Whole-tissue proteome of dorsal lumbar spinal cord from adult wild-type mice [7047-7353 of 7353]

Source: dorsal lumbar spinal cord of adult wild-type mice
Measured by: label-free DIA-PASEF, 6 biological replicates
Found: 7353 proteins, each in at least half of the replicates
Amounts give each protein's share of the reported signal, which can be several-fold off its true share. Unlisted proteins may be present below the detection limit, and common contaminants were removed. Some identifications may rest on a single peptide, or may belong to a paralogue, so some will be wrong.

Nalcn (Sodium leak channel NALCN): 3.9 ppm; Pnma8a (Paraneoplastic antigen-like protein 8A): 3.9 ppm; Rtn4rl2 (Reticulon-4 receptor-like 2): 3.9 ppm; Hoxb9 (Homeobox protein Hox-B9): 3.8 ppm; Mgat2 (Alpha-1,6-mannosyl-glycoprotein 2-beta-N-acetylglucosaminyltransferase): 3.8 ppm; Ap4e1 (AP-4 complex subunit epsilon-1): 3.8 ppm; Nmes1 (Normal mucosa of esophagus-specific gene 1 protein): 3.8 ppm, seen in 5 of 6; Mtrf1 (Peptide chain release factor 1, mitochondrial): 3.8 ppm; Bcar3 (Breast cancer anti-estrogen resistance protein 3 homolog): 3.8 ppm; Rrp7a (Ribosomal RNA-processing protein 7 homolog A): 3.8 ppm; Ddx56 (Probable ATP-dependent RNA helicase DDX56): 3.8 ppm; Rnd3 (Rho-related GTP-binding protein RhoE): 3.8 ppm; Rcc1l (RCC1-like G exchanging factor-like protein): 3.8 ppm, seen in 5 of 6; Tmem130 (Transmembrane protein 130): 3.8 ppm; Ptcd1 (Pentatricopeptide repeat-containing protein 1, mitochondrial): 3.8 ppm, seen in 5 of 6; Lrp4 (Low-density lipoprotein receptor-related protein 4): 3.8 ppm; Mt3 (Metallothionein-3): 3.7 ppm, seen in 5 of 6; B3galt6 (Beta-1,3-galactosyltransferase 6): 3.7 ppm; Wbp4 (WW domain-binding protein 4): 3.7 ppm, seen in 5 of 6; Pde8b (High affinity cAMP-specific and IBMX-insensitive 3',5'-cyclic phosphodiesterase 8B): 3.7 ppm; Cnot2 (CCR4-NOT transcription complex subunit 2): 3.7 ppm; Znrf1 (E3 ubiquitin-protein ligase ZNRF1): 3.7 ppm; Trhde (Thyrotropin-releasing hormone-degrading ectoenzyme): 3.7 ppm; Smim4: 3.7 ppm, seen in 4 of 6; Arel1 (Apoptosis-resistant E3 ubiquitin protein ligase 1): 3.7 ppm; Usp34 (Ubiquitin carboxyl-terminal hydrolase 34): 3.7 ppm; Dnajc17 (DnaJ homolog subfamily C member 17): 3.7 ppm; Slit2 (Slit homolog 2 protein): 3.7 ppm; Celsr3 (Cadherin EGF LAG seven-pass G-type receptor 3): 3.7 ppm; Adcy6 (Adenylate cyclase type 6): 3.6 ppm, seen in 5 of 6.
Fmn1 (Formin-1): 3.6 ppm, seen in 4 of 6; Ufsp1 (Ufm1-specific protease 1): 3.6 ppm; Ppfibp1 (Liprin-beta-1): 3.6 ppm; Spry4 (Protein sprouty homolog 4): 3.6 ppm; Alkbh5 (RNA demethylase ALKBH5): 3.6 ppm; Zmym5 (Zinc finger MYM-type protein 5): 3.6 ppm, seen in 3 of 6; Pld4 (5'-3' exonuclease PLD4): 3.6 ppm; Oma1 (Metalloendopeptidase OMA1, mitochondrial): 3.6 ppm, seen in 5 of 6; Clock (Circadian locomoter output cycles protein kaput): 3.6 ppm; Fchsd1 (F-BAR and double SH3 domains protein 1): 3.6 ppm; Ror2 (Tyrosine-protein kinase transmembrane receptor ROR2): 3.6 ppm; Zfp37 (Zinc finger protein 37): 3.6 ppm, seen in 5 of 6; Rfc3 (Replication factor C subunit 3): 3.6 ppm; Ttll3 (Tubulin monoglycylase TTLL3): 3.6 ppm; Adat1 (tRNA-specific adenosine deaminase 1): 3.6 ppm, seen in 4 of 6; Usp6nl (USP6 N-terminal-like protein): 3.6 ppm, seen in 5 of 6; Cdr2 (Cerebellar degeneration-related protein 2): 3.6 ppm; Ptpn4 (Tyrosine-protein phosphatase non-receptor type 4): 3.6 ppm; Ids (Iduronate 2-sulfatase): 3.5 ppm; Plcg2 (1-phosphatidylinositol 4,5-bisphosphate phosphodiesterase gamma-2): 3.5 ppm; Apob (Apolipoprotein B-100): 3.5 ppm, seen in 3 of 6; Pak1ip1 (p21-activated protein kinase-interacting protein 1): 3.5 ppm; Gtf2h4 (General transcription factor IIH subunit 4): 3.5 ppm; Dhx8 (ATP-dependent RNA helicase DHX8): 3.5 ppm; Sgcb (Beta-sarcoglycan): 3.5 ppm; Eif4ebp2 (Eukaryotic translation initiation factor 4E-binding protein 2): 3.5 ppm, seen in 3 of 6; Cartpt (Cocaine- and amphetamine-regulated transcript protein): 3.5 ppm; Wipf3 (WAS/WASL-interacting protein family member 3): 3.5 ppm, seen in 5 of 6; Tgfbr1 (TGF-beta receptor type-1): 3.5 ppm, seen in 5 of 6; Gchfr (GTP cyclohydrolase 1 feedback regulatory protein): 3.5 ppm, seen in 4 of 6.
Sowahc (Ankyrin repeat domain-containing protein SOWAHC): 3.5 ppm; Wac (WW domain-containing adapter protein with coiled-coil): 3.5 ppm; Kcnip2 (A-type potassium channel modulatory protein KCNIP2): 3.5 ppm; Bysl (Bystin): 3.5 ppm; Znf771 (Zinc finger protein 771): 3.5 ppm, seen in 5 of 6; Nopchap1 (NOP protein chaperone 1): 3.4 ppm, seen in 3 of 6; Cpne7 (Copine-7): 3.4 ppm; Golim4 (Golgi integral membrane protein 4): 3.4 ppm, seen in 5 of 6; Wdcp (WD repeat and coiled-coil-containing protein): 3.4 ppm; Flywch2 (FLYWCH family member 2): 3.4 ppm; Slc35f2 (Solute carrier family 35 member F2): 3.4 ppm; Gpr153 (Probable G-protein coupled receptor 153): 3.4 ppm; Mau2 (MAU2 chromatid cohesion factor homolog): 3.4 ppm, seen in 4 of 6; Camk1g (Calcium/calmodulin-dependent protein kinase type 1G): 3.4 ppm; Zc3h4 (Zinc finger CCCH domain-containing protein 4): 3.4 ppm; Nprl2 (GATOR1 complex protein NPRL2): 3.4 ppm; Tspan31 (Tetraspanin-31): 3.4 ppm; Dnajc1 (DnaJ homolog subfamily C member 1): 3.4 ppm, seen in 5 of 6; Ksr2 (Kinase suppressor of Ras 2): 3.3 ppm, seen in 5 of 6; Orai2 (Protein orai-2): 3.3 ppm, seen in 4 of 6; Coprs (Coordinator of PRMT5 and differentiation stimulator): 3.3 ppm, seen in 5 of 6; Dgcr2 (Integral membrane protein DGCR2/IDD): 3.3 ppm, seen in 5 of 6; Flrt1 (Leucine-rich repeat transmembrane protein FLRT1): 3.3 ppm; Med24 (Mediator of RNA polymerase II transcription subunit 24): 3.3 ppm, seen in 5 of 6; Znf385b (Zinc finger protein 385B): 3.3 ppm, seen in 5 of 6; Zbtb11 (Zinc finger and BTB domain-containing protein 11): 3.3 ppm, seen in 5 of 6; Utp15 (U3 small nucleolar RNA-associated protein 15 homolog): 3.3 ppm, seen in 5 of 6; Fbxo27 (F-box only protein 27): 3.3 ppm, seen in 5 of 6; Rbm33 (RNA-binding protein 33): 3.3 ppm; Tspan13 (Tetraspanin-13): 3.3 ppm.
IntS13 (Integrator complex subunit 13): 3.3 ppm; Fut9 (4-galactosyl-N-acetylglucosaminide 3-alpha-L-fucosyltransferase 9): 3.3 ppm, seen in 5 of 6; Emc9 (ER membrane protein complex subunit 9): 3.3 ppm; Kbtbd4 (Kelch repeat and BTB domain-containing protein 4): 3.2 ppm, seen in 4 of 6; Ptprk (Receptor-type tyrosine-protein phosphatase kappa): 3.2 ppm; Gvin1 (Interferon-induced very large GTPase 1): 3.2 ppm; Adamts4 (A disintegrin and metalloproteinase with thrombospondin motifs 4): 3.2 ppm; Tmem151b (Transmembrane protein 151B): 3.2 ppm, seen in 5 of 6; Chrm3 (Muscarinic acetylcholine receptor M3): 3.2 ppm, seen in 4 of 6; Wipf1 (WAS/WASL-interacting protein family member 1): 3.2 ppm, seen in 5 of 6; Dnajc15 (DnaJ homolog subfamily C member 15): 3.2 ppm, seen in 4 of 6; Aff4 (AF4/FMR2 family member 4): 3.2 ppm, seen in 5 of 6; Eapp (E2F-associated phosphoprotein): 3.2 ppm; Rffl (E3 ubiquitin-protein ligase rififylin): 3.2 ppm; Speg (Striated muscle-specific serine/threonine-protein kinase): 3.1 ppm, seen in 3 of 6; Ptov1 (Prostate tumor-overexpressed gene 1 protein homolog): 3.1 ppm, seen in 5 of 6; Abi3 (ABI gene family member 3): 3.1 ppm, seen in 5 of 6; Cct6b (T-complex protein 1 subunit zeta-2): 3.1 ppm, seen in 5 of 6; Utp20 (Small subunit processome component 20 homolog): 3.1 ppm, seen in 4 of 6; Slc18a3 (Vesicular acetylcholine transporter): 3.1 ppm; Pnpla7 (Patatin-like phospholipase domain-containing protein 7): 3.1 ppm; Rapgefl1 (Rap guanine nucleotide exchange factor-like 1): 3.1 ppm, seen in 5 of 6; Aoc3 (Amine oxidase [copper-containing] 3): 3.1 ppm; Unc79 (Protein unc-79 homolog): 3.1 ppm; Sync (Syncoilin): 3.1 ppm, seen in 4 of 6; Rgl1 (Ral guanine nucleotide dissociation stimulator-like 1): 3.1 ppm, seen in 5 of 6; Dkk3 (Dickkopf-related protein 3): 3.1 ppm; Tapbp (Tapasin): 3.1 ppm; Rtf2 (Replication termination factor 2): 3.1 ppm; Cbx4 (E3 SUMO-protein ligase CBX4): 3.1 ppm, seen in 3 of 6.
Pex10 (Peroxisome biogenesis factor 10): 3.1 ppm; Srbd1 (S1 RNA-binding domain-containing protein 1): 3.1 ppm, seen in 5 of 6; Riox1 (Ribosomal oxygenase 1): 3 ppm, seen in 4 of 6; Amotl1 (Angiomotin-like protein 1): 3 ppm, seen in 5 of 6; Slc30a6 (Zinc transporter 6): 3 ppm, seen in 5 of 6; Mapk14 (Mitogen-activated protein kinase 14): 3 ppm, seen in 4 of 6; Ankrd52 (Serine/threonine-protein phosphatase 6 regulatory ankyrin repeat subunit C): 3 ppm; Nkiras2 (NF-kappa-B inhibitor-interacting Ras-like protein 2): 3 ppm; Tmeff2 (Tomoregulin-2): 3 ppm; Shc1 (SHC-transforming protein 1): 3 ppm, seen in 3 of 6; Ipo8 (Importin-8): 3 ppm; Foxk2 (Forkhead box protein K2): 3 ppm, seen in 4 of 6; Cul7 (Cullin-7): 3 ppm; Pold2 (DNA polymerase delta subunit 2): 3 ppm; Wrap53 (Telomerase Cajal body protein 1): 3 ppm, seen in 5 of 6; Kifc2 (Kinesin-like protein KIFC2): 3 ppm, seen in 5 of 6; Scnm1 (Sodium channel modifier 1): 2.9 ppm, seen in 5 of 6; Traf6 (TNF receptor-associated factor 6): 2.9 ppm, seen in 4 of 6; Tmem117 (Transmembrane protein 117): 2.9 ppm; Gsdmd (Gasdermin-D): 2.9 ppm, seen in 4 of 6; Chka (Choline kinase alpha): 2.9 ppm, seen in 4 of 6; Etfrf1 (Electron transfer flavoprotein regulatory factor 1): 2.9 ppm, seen in 5 of 6; Uxs1 (UDP-glucuronic acid decarboxylase 1): 2.9 ppm, seen in 4 of 6; Cuzd1 (CUB and zona pellucida-like domain-containing protein 1): 2.9 ppm, seen in 4 of 6; Kiaa0319 (Dyslexia-associated protein KIAA0319 homolog): 2.9 ppm, seen in 5 of 6; Qsox1 (Sulfhydryl oxidase 1): 2.9 ppm; Sema5a (Semaphorin-5A): 2.9 ppm, seen in 5 of 6; Kirrel1 (Kin of IRRE-like protein 1): 2.9 ppm; Tap2 (Antigen peptide transporter 2): 2.9 ppm, seen in 5 of 6; Nectin2 (Nectin-2): 2.9 ppm.
Rchy1 (RING finger and CHY zinc finger domain-containing protein 1): 2.9 ppm, seen in 4 of 6; Mdga1 (MAM domain-containing glycosylphosphatidylinositol anchor protein 1): 2.8 ppm; Kcnh7 (Voltage-gated inwardly rectifying potassium channel KCNH7): 2.8 ppm; Ngp (Neutrophilic granule protein): 2.8 ppm; Chd5 (Chromodomain-helicase-DNA-binding protein 5): 2.8 ppm, seen in 5 of 6; Dimt1 (Dimethyladenosine transferase): 2.8 ppm, seen in 4 of 6; Rfxap (Regulatory factor X-associated protein): 2.8 ppm; Tnrc6c (Trinucleotide repeat-containing gene 6C protein): 2.8 ppm, seen in 3 of 6; Znf800 (Zinc finger protein 800): 2.8 ppm, seen in 5 of 6; Noc2l (Nucleolar complex protein 2 homolog): 2.8 ppm, seen in 4 of 6; Sin3b (Paired amphipathic helix protein Sin3b): 2.8 ppm; Slc38a9 (Neutral amino acid transporter 9): 2.8 ppm; Arhgap20 (Rho GTPase-activating protein 20): 2.8 ppm, seen in 3 of 6; Atraid (All-trans retinoic acid-induced differentiation factor): 2.8 ppm, seen in 4 of 6; Gp2 (Pancreatic secretory granule membrane major glycoprotein GP2): 2.8 ppm, seen in 4 of 6; Wrap73 (WD repeat-containing protein WRAP73): 2.8 ppm, seen in 4 of 6; Orm1 (Alpha-1-acid glycoprotein 1): 2.8 ppm, seen in 5 of 6; Asb13 (Ankyrin repeat and SOCS box protein 13): 2.8 ppm, seen in 4 of 6; Med1 (Mediator of RNA polymerase II transcription subunit 1): 2.8 ppm, seen in 4 of 6; Crtc3 (CREB-regulated transcription coactivator 3): 2.8 ppm; Znf593 (Zinc finger protein 593): 2.8 ppm, seen in 4 of 6; Usp33 (Ubiquitin carboxyl-terminal hydrolase 33): 2.7 ppm; C8b (Complement component C8 beta chain): 2.7 ppm, seen in 4 of 6; Usp40 (Ubiquitin carboxyl-terminal hydrolase 40): 2.7 ppm; Insyn2b (INSYN2B protein): 2.7 ppm; Akap1 (A-kinase anchor protein 1, mitochondrial): 2.6 ppm; Ssh3 (Protein phosphatase Slingshot homolog 3): 2.6 ppm, seen in 5 of 6; Syt17 (Synaptotagmin-17): 2.6 ppm, seen in 4 of 6; Chchd5 (Coiled-coil-helix-coiled-coil-helix domain-containing protein 5): 2.6 ppm; Taf9 (Transcription initiation factor TFIID subunit 9): 2.6 ppm.
Clec3b (Tetranectin): 2.6 ppm, seen in 5 of 6; Tbx15 (T-box transcription factor TBX15): 2.6 ppm, seen in 4 of 6; Cox17 (Cytochrome c oxidase copper chaperone): 2.6 ppm, seen in 3 of 6; Senp2 (Sentrin-specific protease 2): 2.6 ppm, seen in 5 of 6; Arhgap24 (Rho GTPase-activating protein 24): 2.6 ppm; Ikbip (Inhibitor of nuclear factor kappa-B kinase-interacting protein): 2.6 ppm; Sh3bp4 (SH3 domain-binding protein 4): 2.5 ppm; Adcy7 (Adenylate cyclase type 7): 2.5 ppm; Shisa9 (Protein shisa-9): 2.5 ppm, seen in 4 of 6; Lzts2 (Leucine zipper putative tumor suppressor 2): 2.5 ppm, seen in 4 of 6; Mknk1 (MAP kinase-interacting serine/threonine-protein kinase 1): 2.5 ppm, seen in 4 of 6; Lrfn3 (Leucine-rich repeat and fibronectin type-III domain-containing protein 3): 2.5 ppm, seen in 4 of 6; Scd4 (Stearoyl-CoA desaturase 4): 2.5 ppm, seen in 3 of 6; Klf12 (Krueppel-like factor 12): 2.5 ppm; Gpr108 (Protein GPR108): 2.5 ppm; Znf148 (Zinc finger protein 148): 2.5 ppm; Slc22a18: 2.4 ppm, seen in 5 of 6; Adra1a (Alpha-1A adrenergic receptor): 2.4 ppm, seen in 3 of 6; Ints6 (Integrator complex subunit 6): 2.4 ppm; Sh3rf1 (E3 ubiquitin-protein ligase SH3RF1): 2.4 ppm; Ndor1 (NADPH-dependent diflavin oxidoreductase 1): 2.4 ppm, seen in 4 of 6; Ube2q2 (Ubiquitin-conjugating enzyme E2 Q2): 2.4 ppm, seen in 4 of 6; Gpr101 (Probable G-protein coupled receptor 101): 2.4 ppm; Rpain (RPA-interacting protein): 2.4 ppm, seen in 4 of 6; Gtpbp10 (GTP-binding protein 10): 2.4 ppm, seen in 5 of 6; Fmo2 (Dimethylaniline monooxygenase [N-oxide-forming] 2): 2.4 ppm; Adat2 (tRNA-specific adenosine deaminase 2): 2.4 ppm, seen in 4 of 6; Prr5 (Proline-rich protein 5): 2.3 ppm; Spg11 (Spatacsin): 2.3 ppm; Brms1l (Breast cancer metastasis-suppressor 1-like protein): 2.3 ppm, seen in 3 of 6.
Rhbdd1 (Rhomboid-related protein 4): 2.3 ppm, seen in 4 of 6; Ces1e (Carboxylesterase 1E): 2.3 ppm, seen in 4 of 6; Rab36 (Ras-related protein Rab-36): 2.3 ppm; Dalrd3 (DALR anticodon-binding domain-containing protein 3): 2.3 ppm; Pawr (PRKC apoptosis WT1 regulator protein): 2.3 ppm, seen in 4 of 6; Eps8l1 (Epidermal growth factor receptor kinase substrate 8-like protein 1): 2.2 ppm, seen in 5 of 6; Ppp1r3g (Protein phosphatase 1 regulatory subunit 3G): 2.2 ppm, seen in 5 of 6; Alk (ALK tyrosine kinase receptor): 2.2 ppm; Prelid3b (PRELI domain containing protein 3B): 2.2 ppm, seen in 4 of 6; Afap1l1 (Actin filament-associated protein 1-like 1): 2.2 ppm; Rpp38 (Ribonuclease P protein subunit p38): 2.2 ppm, seen in 5 of 6; Klhdc4 (Kelch domain-containing protein 4): 2.1 ppm; Cables2 (CDK5 and ABL1 enzyme substrate 2): 2.1 ppm, seen in 4 of 6; Foxk1 (Forkhead box protein K1): 2.1 ppm, seen in 5 of 6; Ehmt1 (Histone-lysine N-methyltransferase EHMT1): 2.1 ppm, seen in 5 of 6; Wdr46 (WD repeat-containing protein 46): 2.1 ppm, seen in 3 of 6; Fhod3 (FH1/FH2 domain-containing protein 3): 2.1 ppm, seen in 5 of 6; Mep1b (Meprin A subunit beta): 2.1 ppm, seen in 4 of 6; Ripor2 (Rho family-interacting cell polarization regulator 2): 2.1 ppm; Dok6 (Docking protein 6): 2.1 ppm, seen in 5 of 6; Cdkn2aipnl (CDKN2AIP N-terminal-like protein): 2.1 ppm, seen in 4 of 6; Nhej1 (Non-homologous end-joining factor 1): 2 ppm; Rrp1 (Ribosomal RNA processing protein 1 homolog A): 2 ppm; Smox (Spermine oxidase): 2 ppm; Fndc5 (Fibronectin type III domain-containing protein 5): 2 ppm, seen in 4 of 6; Lcat (Phosphatidylcholine-sterol acyltransferase): 2 ppm, seen in 3 of 6; Rpl7l1 (Large ribosomal subunit protein uL30-like 1): 2 ppm, seen in 4 of 6; Lrrc75b (Leucine-rich repeat-containing protein 75B): 2 ppm; Ckmt2 (Creatine kinase S-type, mitochondrial): 2 ppm, seen in 5 of 6; Ryr3 (Ryanodine receptor 3): 2 ppm, seen in 3 of 6.
Lrrc9 (Leucine-rich repeat-containing protein 9): 2 ppm, seen in 3 of 6; Pdia5 (Protein disulfide-isomerase A5): 2 ppm, seen in 4 of 6; Mapkapk5 (MAP kinase-activated protein kinase 5): 2 ppm, seen in 3 of 6; Chuk (Inhibitor of nuclear factor kappa-B kinase subunit alpha): 1.9 ppm, seen in 3 of 6; Slc25a26 (Mitochondrial S-adenosylmethionine carrier protein): 1.9 ppm, seen in 3 of 6; Vstm2l (V-set and transmembrane domain-containing protein 2-like protein): 1.9 ppm, seen in 4 of 6; Arhgef37 (Rho guanine nucleotide exchange factor 37): 1.9 ppm, seen in 4 of 6; Ptk2b (Protein-tyrosine kinase 2-beta): 1.9 ppm, seen in 3 of 6; Cdk13 (Cyclin-dependent kinase 13): 1.9 ppm, seen in 5 of 6; Crls1 (Cardiolipin synthase (CMP-forming)): 1.9 ppm, seen in 5 of 6; Amigo2 (Amphoterin-induced protein 2): 1.9 ppm, seen in 4 of 6; Tmc6 (Transmembrane channel-like protein 6): 1.8 ppm, seen in 5 of 6; Tbc1d12 (TBC1 domain family member 12): 1.8 ppm, seen in 4 of 6; Slc9a9 (Sodium/hydrogen exchanger 9): 1.8 ppm, seen in 5 of 6; Insyn1 (Inhibitory synaptic factor 1): 1.8 ppm, seen in 4 of 6; Mbnl2 (Muscleblind-like protein 2): 1.7 ppm, seen in 3 of 6; Cant1 (Soluble calcium-activated nucleotidase 1): 1.7 ppm, seen in 3 of 6; Dlk1 (Protein delta homolog 1): 1.7 ppm, seen in 4 of 6; Pet117 (Protein PET117 homolog, mitochondrial): 1.7 ppm, seen in 3 of 6; Ap4s1 (AP-4 complex subunit sigma-1): 1.7 ppm; Klhdc10 (Kelch domain-containing protein 10): 1.7 ppm, seen in 5 of 6; Sp2 (Transcription factor Sp2): 1.6 ppm; Npy1r (Neuropeptide Y receptor type 1): 1.6 ppm, seen in 4 of 6; Fam163b (Protein FAM163B): 1.6 ppm, seen in 3 of 6; Mkrn1 (E3 ubiquitin-protein ligase makorin-1): 1.6 ppm, seen in 4 of 6; Uri1 (Unconventional prefoldin RPB5 interactor): 1.6 ppm, seen in 3 of 6; 14-Sep: 1.6 ppm, seen in 5 of 6; Znf280d (Zinc finger protein 280D): 1.6 ppm, seen in 4 of 6; Enho (Adropin): 1.6 ppm, seen in 4 of 6; Rnf145 (RING finger protein 145): 1.5 ppm, seen in 3 of 6.
Tram1l1 (Translocating chain-associated membrane protein 1-like 1): 1.5 ppm, seen in 3 of 6; Wdr89 (WD repeat-containing protein 89): 1.5 ppm, seen in 3 of 6; Plscr2 (Phospholipid scramblase 2): 1.5 ppm, seen in 3 of 6; Rce1 (CAAX prenyl protease 2): 1.4 ppm, seen in 3 of 6; Dcbld2 (Discoidin, CUB and LCCL domain-containing protein 2): 1.4 ppm, seen in 3 of 6; Naaladl1 (Aminopeptidase NAALADL1): 1.4 ppm, seen in 3 of 6; Alms1 (Centrosome-associated protein ALMS1): 1.4 ppm, seen in 3 of 6; Llph (Protein LLP homolog): 1.4 ppm, seen in 4 of 6; Eif1ad (Probable RNA-binding protein EIF1AD): 1.4 ppm, seen in 5 of 6; Rlim (E3 ubiquitin-protein ligase RLIM): 1.3 ppm, seen in 3 of 6; Tent4b (Terminal nucleotidyltransferase 4B): 1.3 ppm, seen in 4 of 6; Ccnt1 (Cyclin-T1): 1.3 ppm, seen in 4 of 6; Muc2 (Mucin-2): 1.3 ppm, seen in 3 of 6; Aptx (Aprataxin): 1.3 ppm, seen in 3 of 6; Mthfr (Methylenetetrahydrofolate reductase (NADPH)): 1.2 ppm, seen in 5 of 6; Rex1bd (Required for excision 1-B domain-containing protein): 1.2 ppm, seen in 3 of 6; Mfsd9 (Major facilitator superfamily domain-containing protein 9): 1.2 ppm, seen in 3 of 6; Nradd (Death domain-containing membrane protein NRADD): 1.2 ppm, seen in 3 of 6; Irs1 (Insulin receptor substrate 1): 1.2 ppm, seen in 4 of 6; Clca4a (Calcium-activated chloride channel regulator 4A): 1.2 ppm, seen in 3 of 6; Ldb2 (LIM domain-binding protein 2): 1.1 ppm, seen in 3 of 6; Pdzd4 (PDZ domain-containing protein 4): 1.1 ppm, seen in 4 of 6; Znf740 (Zinc finger protein 740): 1.1 ppm, seen in 3 of 6; Rbmx2 (RNA-binding motif protein, X-linked 2): 1.1 ppm, seen in 3 of 6; Cdadc1 (Cytidine and dCMP deaminase domain-containing protein 1): 1 ppm, seen in 3 of 6; Cgn (Cingulin): 1 ppm, seen in 3 of 6; Cbx6 (Chromobox protein homolog 6): 1 ppm, seen in 3 of 6; Pus7l (Pseudouridylate synthase PUS7L): 0.97 ppm, seen in 3 of 6; Grik1 (Glutamate receptor ionotropic, kainate 1): 0.96 ppm, seen in 3 of 6; Wdr53 (WD repeat-containing protein 53): 0.92 ppm, seen in 3 of 6.
Rnf115 (E3 ubiquitin-protein ligase RNF115): 0.68 ppm, seen in 3 of 6; Rai14 (Ankycorbin): 0.67 ppm, seen in 3 of 6; Tyms (Thymidylate synthase): 0.62 ppm, seen in 4 of 6; Kcnq5 (Potassium voltage-gated channel subfamily KQT member 5): 0.61 ppm, seen in 3 of 6; Tsen34 (tRNA-splicing endonuclease subunit Sen34): 0.54 ppm, seen in 3 of 6; Ptprb (Receptor-type tyrosine-protein phosphatase beta): 0.52 ppm, seen in 3 of 6; Catsperd (Cation channel sperm-associated auxiliary subunit delta): 0.22 ppm, seen in 3 of 6.